# Sushi domain-containing protein (LOC101085428), Felis catus

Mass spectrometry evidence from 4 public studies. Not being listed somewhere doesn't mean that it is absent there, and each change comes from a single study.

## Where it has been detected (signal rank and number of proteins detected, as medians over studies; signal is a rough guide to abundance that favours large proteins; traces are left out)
• blood serum; no. 130 of 860 (2 studies, 69 to 190)
• oocytes; no. 680 of 3200 (1 study)
• renal medulla; no. 970 of 2400 (1 study)